# Arabidopsis thaliana MOR1 Protein MOR1

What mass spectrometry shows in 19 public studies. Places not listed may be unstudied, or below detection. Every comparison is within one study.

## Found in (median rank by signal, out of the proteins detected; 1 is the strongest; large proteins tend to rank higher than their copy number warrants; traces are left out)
cell suspension culture	#1300 of 4800 (1 study)
root	#2400 of 6200 (4 studies, 1200 to 3000)
seedling	#2400 of 5000 (7 studies, 1100 to 4100)
shoot	#2500 of 4400 (3 studies, 1700 to 3600)
cultured cells	#3000 of 5100 (2 studies, 2000 to 4000)
seed	#4700 of 7800 (1 study)
whole plant	#5100 of 8500 (2 studies, 4200 to 6100)

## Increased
seeds of Arabidopsis thaliana accession Col-0 | imbibed (48 h) vs freshly harvested seeds, polysomal fraction | 4-fold (n=3)

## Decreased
seeds of Arabidopsis thaliana accession Cvi-0 | imbibed (48 h) vs after-ripened seeds, monosomal fraction | 2-fold (n=3)
seeds of Arabidopsis thaliana accession Cvi-0 vs seeds of Arabidopsis thaliana accession Col-0 | Cvi-0 vs Col-0, imbibed seeds, monosomal fraction | 3.8-fold (n=3)
seeds of Arabidopsis thaliana accession Cvi-0 vs seeds of Arabidopsis thaliana accession Col-0 | Cvi-0 vs Col-0, imbibed seeds, polysomal fraction | 3.1-fold (n=3)
whole seedlings of Arabidopsis thaliana Col-0 grown 3 days in the dark | 24 h white light vs 0 h (etiolated) | 1.7-fold (n=3)
whole seedlings of Arabidopsis thaliana Col-0 grown 3 days in the dark | 72 h white light vs 0 h (etiolated) | 2.5-fold (n=3)
whole seedlings of Arabidopsis thaliana Col-0 grown 3 days in the dark | 96 h white light vs 0 h (etiolated) | 2.1-fold (n=3)
Arabidopsis thaliana cell suspension cultures | light-grown vs dark-grown | 1.6-fold (n=4)
Arabidopsis thaliana Col-0 plants | carbon starvation vs control with carbon | 3.7-fold (n=4)
Arabidopsis thaliana plants | nitrogen starvation vs control with nitrogen, in atg5 knockout | 1.8-fold (n=4)
Arabidopsis thaliana plants | carbon starvation vs control with carbon, in atg7 knockout | 2-fold (n=4)
Arabidopsis thaliana plants | nitrogen starvation vs control with nitrogen, in atg7 knockout | 1.8-fold (n=4)

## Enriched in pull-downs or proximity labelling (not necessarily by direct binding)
streptavidin pull-downs from biotin-treated rhm1-1 mutant seedlings expressing TurboID-YFP-LTI6b vs streptavidin pull-downs from biotin-treated rhm1-1 mutant seedlings without TurboID construct | TurboID-YFP-LTI6b pull-down vs untagged rhm1-1 background | quantified only in LTI6b in rhm1-1 (n=3)
streptavidin pull-downs of biotinylated proteins from Arabidopsis thaliana seedlings expressing TurboID | ERC1-TurboID pull-down vs TurboID alone | 5.1-fold (n=3)